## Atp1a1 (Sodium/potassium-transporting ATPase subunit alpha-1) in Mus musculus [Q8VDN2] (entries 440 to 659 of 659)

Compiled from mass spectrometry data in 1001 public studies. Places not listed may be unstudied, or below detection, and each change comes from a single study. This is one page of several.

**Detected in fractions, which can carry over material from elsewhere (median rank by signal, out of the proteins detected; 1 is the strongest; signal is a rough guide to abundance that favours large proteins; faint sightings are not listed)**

RAW264.7 osteoclast-like cells, extracellular vesicles — rank 52 of 610 (1 study)
striatum, crude synaptosomes — rank 62 of 830 (1 study)
pancreas, soluble fraction — rank 140 of 4000 (1 study)
dental epithelium, nucleus — rank 97 of 2000 (1 study)
TKE2 cells, extracellular vesicles — rank 76 of 1200 (1 study)
lens, membranes — rank 41 of 330 (1 study)
hippocampus, FACS-sorted mossy fiber synaptosomes — rank 110 of 2400 (1 study)
heart, decellularized extracellular matrix — rank 120 of 2600 (1 study)
brain, mitochondria — rank 110 of 2400 (3 studies, 60 to 130)
embryonic fibroblasts, membranes — rank 150 of 3700 (1 study)
bone marrow-derived macrophages, extracellular vesicles — rank 72 of 830 (1 study)
cerebral cortex, synaptic fraction — rank 100 of 1700 (1 study)
mesothelial cells, membranes — rank 200 of 6000 (1 study)
MC3T3-E1 cells, matrix vesicles — rank 110 of 1600 (1 study)
J774 macrophages, light membranes — rank 150 of 3100 (1 study)
embryonic fibroblasts, cell surface — rank 83 of 970 (2 studies, 40 to 130)
gastrocnemius muscle, soluble fraction — rank 180 of 4300 (1 study)
hippocampus, cytosol — rank 240 of 7800 (1 study)
tail tendon, high salt/SDS extract — rank 92 of 1100 (1 study)
inferior colliculus, synaptosome-enriched P2 fraction — rank 190 of 4700 (1 study)
cultured cancer cell lines, extracellular vesicles — rank 100 of 1400 (1 study)
tail tendon, soluble fraction — rank 140 of 2600 (1 study)
small intestinal epithelial cells, membranes — rank 240 of 6400 (1 study)
liver, cytoplasm — rank 250 of 6600 (1 study)
RAW264.7 cells, exosomes — rank 91 of 790 (1 study)
MIN6 cells, extracellular vesicles — rank 110 of 1100 (1 study)
testis, 80S ribosomes — rank 130 of 1400 (1 study)
Melan-A cells, extracellular vesicles — rank 100 of 830 (1 study)
cortical neuron neurites, neurites — rank 250 of 4500 (1 study)
liver, extracellular matrix — rank 200 of 2800 (1 study)
embryonic fibroblasts, chromatin gradient fraction 2 — rank 160 of 1900 (1 study)
kidney, mitochondria — rank 150 of 1600 (1 study)
C2C12 cells, cytoplasm — rank 320 of 6900 (1 study)
liver, post-nuclear supernatant — rank 240 of 3800 (1 study)
brain endothelial cells, extracellular vesicles — rank 280 of 4900 (1 study)
embryonic fibroblasts, chromatin gradient fraction 4 — rank 180 of 1900 (1 study)
blood plasma, extracellular vesicles — rank 110 of 670 (1 study)
cancer-associated fibroblasts, culture medium — rank 240 of 3400 (1 study)
MC3T3-E1 osteoblasts, extracellular vesicles — rank 100 of 650 (1 study)
lens, cytoskeleton — rank 58 of 200 (1 study)
lung, insoluble fraction — rank 200 of 2000 (1 study)
SCLC cells, extracellular vesicles — rank 210 of 2300 (1 study)
RAW264.7 cells, extracellular vesicles — rank 140 of 930 (1 study)
astrocytes, culture medium — rank 280 of 3400 (1 study)
hippocampus, plaque penumbra 1 — rank 92 of 360 (1 study)
lung, soluble fraction — rank 220 of 1900 (1 study)
hepatic stellate cells, cytosol — rank 280 of 3100 (1 study)
heart, mitochondria — rank 180 of 1300 (9 studies, middle half 130 to 240)
K7M2 cells, extracellular vesicles — rank 140 of 700 (1 study)
brain, mitochondrial-derived vesicles — rank 93 of 330 (1 study)
neocortex, polysomes — rank 230 of 2000 (1 study)
liver, membranes — rank 310 of 3500 (1 study)
testis, extracellular vesicles — rank 120 of 500 (1 study)
bone marrow-derived dendritic cells, phagosomes — rank 250 of 2300 (1 study)
embryonic fibroblasts, chromatin gradient fraction 5 — rank 130 of 570 (1 study)
iKras PDAC cells, OOPS organic phase — rank 290 of 2600 (1 study)
cortical neuron soma, soma — rank 430 of 5800 (1 study)
liver, mitochondria — rank 280 of 2200 (5 studies, 140 to 600)
brain, RNA-bound proteins (XRNAX) — rank 150 of 670 (1 study)
splenic dendritic cells, intracellular compartment — rank 230 of 1500 (1 study)
embryonic stem cells, nuclear extract — rank 360 of 3200 (2 studies, 270 to 450)
brain, nucleus — rank 350 of 3100 (1 study)
frontal cortex, synaptosomes — rank 370 of 3000 (1 study)
embryonic stem cells, cytosol — rank 380 of 3300 (1 study)
brain microvessels, microvascular fragments — rank 650 of 9100 (1 study)
3T3-J2 fibroblasts, culture medium — rank 230 of 1100 (1 study)
kidney, nuclear extract — rank 590 of 7200 (1 study)
neocortex, 80S ribosomes — rank 340 of 2200 (1 study)
lung, nuclear extract — rank 640 of 7400 (1 study)
adipocytes, extracellular vesicles — rank 310 of 1800 (1 study)
iKras PDAC cells, RNA-bound proteins (OOPS interface) — rank 390 of 2600 (1 study)
cerebellar neurons, axons — rank 260 of 1100 (1 study)
cortical neurons, membranes — rank 360 of 1900 (1 study)
stem cells, chromatin — rank 560 of 4300 (1 study)
bone marrow neutrophils, neutrophil extracellular traps (Mus musculus with SFTS virus) — rank 570 of 4200 (1 study)
embryonic stem cells, mitotic chromosomes — rank 500 of 3100 (1 study)
cortical neurons, axons — rank 340 of 1100 (1 study)
brown adipocytes, mitochondria — rank 640 of 3200 (1 study)
embryonic stem cells, nucleus — rank 880 of 5400 (2 studies, 620 to 1100)
gonadal white adipocytes, culture medium — rank 1000 of 6900 (1 study)
skeletal muscle, soluble fraction — rank 760 of 3100 (1 study)
C2C12 cells, nucleus — rank 1100 of 5800 (1 study)
bone marrow neutrophils, neutrophil extracellular traps — rank 970 of 4600 (1 study)
pluripotent stem cells, chromatin — rank 1100 of 5600 (1 study)
brain, pericentric heterochromatin — rank 830 of 2800 (1 study)
bone marrow, cytoplasm — rank 1300 of 7300 (1 study)
small intestinal epithelial cells, cytosol — rank 1200 of 4900 (1 study)
liver, nuclear extract — rank 1700 of 6500 (1 study)

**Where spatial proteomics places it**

plasma membrane — cortical neurons, primary neurons, kidney, liver, tibialis anterior muscle, E14TG2a cells

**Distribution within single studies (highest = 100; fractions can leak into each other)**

blastocyst 100, germinal vesicle oocytes 57, morula 40, 4-cell embryo 35, down to metaphase II oocytes 27
kidney 100, cerebellum 75, telencephalon 68, heart 44, down to spleen 27
kidney 100, brain 33, liver 15
intestinal villus 100, intestinal crypt (Paneth cell-enriched) 31, intestinal smooth muscle 18
kidney 100, lung 6, thymus 3, spleen 1
cultured microglia 100, microglia 52, BV-2 cells 44
brain 100, kidney 97, liver 19
brain 100, kidney 66, large intestine 48, heart 37, down to gonadal adipose tissue 5
sciatic nerve 100, dorsal spinal cord 63, dorsal root ganglion 44, paw skin 34
fractions of neural stem cells: nucleus 100, whole 59, cytosol 29
cerebellum 100, frontal cortex 84, olfactory bulb 68, striatum 57, down to tectum 47
fractions of 4T1 cells: 2800 g pellet 100, blebbisomes 77, large extracellular vesicles 67, motile vesicles 58, down to small extracellular vesicles 31

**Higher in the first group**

primary B cells from mouse lymph nodes, activated in culture; LPS + IL-4 stimulation vs naive: 1.9x (n=3)
primary B cells from mouse lymph nodes; activated vs naive: 2.3x (n=3)
CD19+ B cells sorted from lymph nodes of adult C57BL/6 mice; LPS and IL-4 (24 h) vs naive: 1.6x (n=3)
B cells purified from lymph nodes of adult C57BL/6 mice; anti-CD40 (40 h) vs naive: 2.1x (n=3)
B cells purified from lymph nodes of adult C57BL/6 mice; anti-CD40 + IL-4 (40 h) vs naive: 2.2x (n=3)
B cells purified from lymph nodes of adult C57BL/6 mice; anti-IgM (40 h) vs naive: 3.2x (n=3)
B cells purified from lymph nodes of adult C57BL/6 mice; anti-IgM + anti-CD40 (40 h) vs naive: 2.6x (n=3); this study has 2 more such comparisons
brain of C57BL/6J mice; 4 weeks vs 1 week of age: 4.9x (n=9)
interscapular brown adipose tissue of mice; high-fat diet vs normal chow diet: 1.4x (n=4)
mouse embryonic fibroblasts and early iPSC colonies during reprogramming with Yamanaka factors; CYLD-deficient vs wild-type, day 3 of reprogramming: 1.7x (n=3)
mouse HL-1 cardiomyocyte cells; hypoxia (10% O2) 48 h vs normoxia: 1.6x (n=3)
immortalized bone-marrow-derived macrophages from mice; extracellular lipid IVa vs extracellular Kdo2-lipid A (1 ng/mL, 24 h): 1.6x (n=3)
mini-gut organoids grown from mouse Lgr5+ intestinal stem cells in Matrigel; differentiated enterocyte-like state (Wnt inhibition with IWP-2) vs crypt-like state (Wnt stimulation with CHIR99021): 2x (n=3)
mini-gut organoids grown in Matrigel from mouse Lgr5+ intestinal stem cells; differentiated (Wnt inhibition, IWP-2) vs crypt-like (Wnt stimulation, CHIR99021): 2x (n=3)
kidney of C57BL/6J mice; 4 weeks vs 1 week of age: 4.2x (n=10)
cytoplasmic fraction of livers from 3-month-old C57BL/6 mice; p62 T352A knock-in vs p62 wild type, both with hepatocyte Atg7 knockout: 1.5x
liver of mice; long-acting glucagon analogue vs vehicle, chow diet: 1.7x (n=4)
liver of mice; long-acting glucagon analogue vs vehicle, wild type on high-fat diet: 1.5x (n=4)
cultured primary mouse mast cells; IL-4 and IL-33 vs untreated: 1.6x (n=4)
cultured primary mouse mast cells; IgE, IL-4 and IL-33 vs untreated: 1.9x (n=4)
matrix vesicles isolated from extracellular matrix of MC3T3-E1 mouse osteoblast cultures; day 21 vs day 7 of osteogenic differentiation: 1.7x (n=3)
mouse embryonic fibroblast (MEF) cells; osmotic stress (sucrose 450 mosm/L, 24 h) vs control medium, both mock transfected: 3.5x (n=5)
mouse embryonic fibroblast (MEF) cells; osmotic stress (sucrose 450 mosm/L, 24 h) vs control medium, both Bpgm knockdown: 3.3x (n=5)
MutuDC dendritic cell line from mouse; bafilomycin A1 vs mock: 1.5x (n=3)
naive CD4+ T cells purified from spleens of mice; 24 h activation with anti-CD3/CD28 vs resting, young mice: 1.5x (n=3)
oocytes isolated from mouse ovaries; postnatal day 15 vs day 10: 2x (n=6)
primary hepatocytes isolated from liver of adult male C57BL/6NTac mice and 2D-cultured vs liver of adult male C57BL/6NTac mice; 24 h 2D culture of primary hepatocytes vs whole liver: 2x (n=8)
quadriceps muscle of young mice; voluntary wheel running vs sedentary, female mice at ZT16: 1.6x (n=3)
phagosomes isolated from RAW264.7 mouse macrophages; IFN-γ activation vs resting: 2.1x (n=3)
microvesicles isolated from culture medium of mouse RAW 264.7 macrophages; Mycobacterium abscessus infection vs uninfected: 1.7x (n=3)
sorted male germ cells from mouse testis; round spermatids vs late diplotene spermatocytes: 2.1x (n=3)
testis of 11-month-old male mice; human aromatase overexpression (AROM+) vs wild type: 1.5x (n=3)

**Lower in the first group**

conditioned medium of lethally irradiated mouse 3T3-J2 fibroblast feeder cells; low-quality vs standard-quality feeder layer, medium at 6 h: 3.2x (n=3)
secreted proteins in concentrated culture supernatant of mouse 9091 pancreatic cancer cells; trametinib plus nintedanib (3 days) vs untreated: 2.7x (n=3)
secreted proteins in concentrated culture supernatant of mouse 9091 pancreatic cancer cells; trametinib plus nintedanib (7 days) vs untreated: 1.6x (n=3)
astrocytes cultured from postnatal cerebral cortex of C57BL/6J mice; EGF + bFGF vs bFGF alone (10-day culture): 1.6x (n=4)
mouse embryonic stem cells (E14TG2a) differentiated towards epiblast-like cells; 72 h of epiblast-like cell induction vs untreated: 1.5x (n=4)
mouse E14Tg2a embryonic stem cells; CHIR99021 only (PD0325901 withdrawn) for 3 days vs 2iL: 1.5x (n=3)
epiblast-like cells differentiated for 48 h from mouse J1 embryonic stem cells vs naive mouse J1 embryonic stem cells cultured in 2i/LIF; epiblast-like cells (48 h differentiation) vs naive embryonic stem cells, both wild type: 1.5x (n=3)
mouse embryonic stem cell-derived gastruloids; 96 h vs 0 h: 1.5x (n=3)
mouse embryonic stem cell-derived gastruloids; 120 h vs 0 h: 1.6x (n=3)
hearts of 26-day-old Bud23 fl/fl mice; Bud23 knockout (Mck-Cre) vs Cre-negative littermate control: 1.6x (n=3)
heart of young mice; cardiac-specific Cox10 knockout vs wild type: 1.4x (n=5)
NP-40 soluble fraction of left ventricles of 14-17 week old mice; Rbm20 P635L knock-in vs wild type: 1.3x (n=6)
immortalized bone-marrow-derived macrophages from mice; Pam3CSK4 (100 ng/mL, 6 h) vs untreated: 1.6x (n=3)
immortalized bone-marrow-derived macrophages from mice; extracellular Kdo2-lipid A (1 ng/mL, 24 h) vs untreated: 1.6x (n=3)
immortalized bone-marrow-derived macrophages from mice; Pam3CSK4 priming then transfected Kdo2-lipid A vs untreated: 1.6x (n=3)
immortalized mouse macrophages (wild type); LPS (6 h) vs untreated: 1.6x (n=3)
immortalized mouse macrophages (wild type); LPS (24 h) vs untreated: 1.6x (n=3)
immortalized mouse macrophages with CRISPR MARCKS knockout; LPS (6 h) vs untreated, in MARCKS knockout cells: 1.6x (n=3)
immortalized mouse macrophages with CRISPR MARCKS knockout; LPS (24 h) vs untreated, in MARCKS knockout cells: 1.6x (n=3)
intestinal epithelial cells isolated from the colon of mice; wild-type Citrobacter rodentium infection vs uninfected: 1.4x (n=2)
kidney of adult mice; unilateral ureteral obstruction vs sham operation: 4.6x (n=5)
mitochondria isolated from liver of adult C3H/HeJ mice; DEN-induced tumor vs saline-treated liver: 2.3x (n=8)
mitochondria isolated from liver of adult C3H/HeJ mice; DEN-induced tumor vs nontumor tissue of DEN-treated mice: 1.9x (n=9)
livers of adult female mice after 24 h fasting; hepatocyte Tsc1 knockout with RagA GTP vs wild type: 1.5x (n=4)
liver of mice; advanced NASH (fibrotic) vs normal: 1.5x (n=8)
cytoplasmic fraction of livers from 3-month-old C57BL/6 mice; hepatocyte-specific Atg7 knockout vs control: 1.6x
SILAC heavy-labelled mouse MIN6 insulinoma cells; lean-mouse adipocyte EVs (ultracentrifugation) vs vehicle: 1.6x (n=4)
purified monocytic myeloid-derived suppressor cells differentiated ex vivo from bone marrow of C57BL/6 mice vs ex vivo differentiated bone marrow-derived myeloid cells of C57BL/6 mice cultured in B16F0-MCSF conditioned medium; monocytic MDSC vs TAM: 2.9x (n=3)

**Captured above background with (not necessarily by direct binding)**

streptavidin pull-downs of biotinylated proteins from isolated cortical blood vessels of adult mice with astrocyte-specific AAV expression; astrocyte TurboID endfoot pull-down vs tdTomato control pull-down, both PBS-injected: 3.1x (n=3)
streptavidin pull-downs of biotinylated proteins from isolated cortical blood vessels of adult mice with astrocyte-specific AAV expression; astrocyte TurboID endfoot pull-down vs tdTomato control pull-down, both LPS-injected: 4.1x (n=3)
streptavidin pull-downs of V5-FZD4-BioID from mouse bEnd.3 brain endothelial cells vs streptavidin pull-downs of GFP-BioID from mouse bEnd.3 brain endothelial cells; FZD4-BioID pull-down vs GFP-BioID pull-down: 2.9x (n=2)
streptavidin pull-downs of biotinylated proteins from brain of adult mice; Arl13b-TurboID vs wild type without TurboID: 4.5x (n=3)
BiCAP GFP-trap pull-downs of FAM134B1-Venus fragment complexes from C2C12 myotubes; doxycycline-induced V2 complementation vs no doxycycline: 3.6x (n=4)
BiCAP GFP-trap pull-downs of FAM134B1-Venus fragment complexes from C2C12 myotubes; FAM134B1/FAM134B2 complex pull-down vs uninduced control: 4x (n=4)
anti-Caveolin3 pull-downs from mouse cardiomyocyte cell culture vs anti-IgG pull-downs from mouse cardiomyocyte cell culture; Caveolin3 pull-down vs IgG control: 12x (n=6)
Strep-Tactin pull-downs from short-term expanded primary CD4+ T cells of mice; CD5-OST pull-down vs wild-type control pull-down, not stimulated: 3.5x (n=3)
Strep-Tactin pull-downs from short-term expanded primary CD4+ T cells of mice; CD5-OST pull-down vs wild-type control pull-down, anti-CD3 and anti-CD4 stimulation for 30 s: 7.3x (n=3)
Strep-Tactin pull-downs from short-term expanded primary CD4+ T cells of mice; CD5-OST pull-down vs wild-type control pull-down, anti-CD3 and anti-CD4 stimulation for 120 s: 3.6x (n=3)
Strep-Tactin pull-downs from short-term expanded primary CD4+ T cells of mice; CD5-OST pull-down vs wild-type control pull-down, anti-CD3 and anti-CD4 stimulation for 300 s: 4.4x (n=3)
Strep-Tactin pull-downs from primary CD4+ T cells of mice; CD2-OST pull-down vs untagged wild-type control, non-stimulated: 3.4x (n=3)
Strep-Tactin pull-downs from primary CD4+ T cells of mice; CD2-OST pull-down vs untagged wild-type control, both after 5 min anti-CD2 stimulation: 3.1x (n=3)
streptavidin pull-downs of biotin-tagged proteins from OT-1 CD8+ T cells on DNA tension probe surfaces presenting pMHC N4; lock-HRP conjugate vs unlinked lock and HRP mixture, on pMHC N4 probes: 3.2x (n=3)
anti-14-3-3θ pull-downs from cortex of 3-month-old mice vs rabbit IgG control pull-downs from cortex of 3-month-old mice; anti-14-3-3θ pull-down vs rabbit IgG pull-down in Cre control mice: 2.6x (n=12)
streptavidin pull-downs from plantar paw skin of adult mice fed biotin water; Advillin-Cre TurboID vs Cre-negative control, both given biotin water: 2.5x (n=9)
anti-inceptor immunoprecipitates from testis of adult wild-type mice vs anti-IgG isotype control immunoprecipitates from testis of adult wild-type mice; inceptor antibody IP vs isotype control IP: 2.9x (n=6)

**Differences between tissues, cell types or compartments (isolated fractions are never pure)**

Mus musculus 4T1 cells; big EVs vs small EVs: 1.7x higher (n=3)
extracellular vesicles from mouse 4T1 breast cancer cells; MoVes vs small EVs: 2.1x higher (n=3)
Mus musculus brain; MDVs vs parental mitochondria, PINK1 wild-type: 2.4x lower (n=3)
Mus musculus brain; MDVs vs parental mitochondria, PINK1 knockout: 2x lower (n=3)
Mus musculus; isolated brain endothelial cells vs full brain tissue: 1.7x lower (n=4)
Mus musculus; GFP-positive interneurons vs GFP-negative cells, both from sham mice: 1.7x lower (n=6)
Mus musculus; hippocampus vs cerebral cortex: 1.9x lower (n=16)
laser-capture microdissected regions of mouse small intestine; crypt region (Paneth cell-enriched) vs villi: 3.3x lower (n=3)
laser-capture microdissected regions of mouse small intestine; crypt region (Paneth cell-enriched) vs smooth muscle: 1.7x higher (n=3)
Mus musculus ribosomes; kidney vs liver: quantified only in Kidney (n=4)
Mus musculus; kidney vs brain: 3x higher (n=2)
Mus musculus nuclear extract; kidney vs liver, ZT4: 3.9x higher (n=3)
Mus musculus nuclear extract; kidney vs liver, ZT7: 4.8x higher (n=3)
Mus musculus nuclear extract; kidney vs liver, ZT10: 6.8x higher (n=3)
Mus musculus; abscess vs cortex, 4 days post infection: 3.3x lower (n=3)
Mus musculus; abscess vs cortex, 10 days post infection: 8.6x lower (n=2)
Mus musculus; liver vs kidney: 3x lower (n=4)
Mus musculus; liver vs brain: 2.2x lower (n=2)
Mus musculus; liver vs brain: 5.2x lower (n=2)
Mus musculus; lung vs kidney: 18x lower (n=3)
Mus musculus membranes; lung vs liver: 1.6x higher (n=3)
Mus musculus nuclear extract; lung vs liver, ZT7: 3.2x higher (n=3)
Mus musculus; mesangial cells vs endothelial cells: 1.5x higher (n=5)
mouse neural stem cells; nucleus vs whole cell input: 1.7x higher (n=4)
mouse neural stem cells; nucleus vs cytosol: 3.4x higher (n=4)
Mus musculus; pDC vs cDC1: 1.5x higher (n=4)
Mus musculus; pDC vs cDC2: 1.9x higher (n=4)
Mus musculus; outer nuclear layer vs photoreceptor segments, in control mice: 1.6x higher (n=6)
myosin-heavy-chain-immunolabeled, laser-microdissected skeletal muscle fibers from soleus and tibialis anterior of wild-type mice; type IIb vs type I fibers: 6x lower (n=15)
myosin-heavy-chain-immunolabeled, laser-microdissected skeletal muscle fibers from soleus and tibialis anterior of wild-type mice; type IIx vs type I fibers: 13x lower (n=13)
Mus musculus; epithelial cell-enriched fraction vs whole jejunum tissue: 2.1x higher (n=9)
Mus musculus T-cell blasts; TIS vs parental cell lysate: 23x higher (n=3)
Mus musculus T-cell blasts; exosomes vs parental cell lysate: 41x higher (n=3)
Mus musculus T-cell blasts; TIS vs parental cell lysate: 39x higher (n=3)
Mus musculus T-cell blasts; exosomes vs parental cell lysate: 18x higher (n=3)
Mus musculus; thymus vs spleen: 2.4x higher (n=3)

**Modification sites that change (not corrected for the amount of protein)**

S16 phosphorylation (Q8VDN2): cultured hippocampal neurons from mouse embryos (DIV21); high KCl (56 mM, 5 min) vs low KCl (5.6 mM, 5 min): 2.5x higher (n=4)
S16 phosphorylation (Q8VDN2): quiescent primary lung fibroblasts from mice, grown to confluence in culture; 450 mOsm/l medium vs 350 mOsm/l control, both at 37 °C: 1.8x higher (n=2)
S16 phosphorylation (Q8VDN2): isolated pancreatic islets of mice; norepinephrine (30 min) vs untreated: 1.9x higher (n=3)
S47 phosphorylation (Q8VDN2): cortex of 4-6 week-old mice; TrkC D240A;D242A knock-in vs wild type: 1.4x lower (n=4)
S47 phosphorylation (Q8VDN2): quiescent primary lung fibroblasts from mice, grown to confluence in culture; 32 °C vs 37 °C, both in 350 mOsm/l medium: 1.7x lower (n=2)
Y260 phosphorylation (Q8VDN2): short-term expanded primary CD4+ T cells from mouse lymph nodes and spleen; TCR stimulation (120 s) vs unstimulated: 1.5x lower (n=3)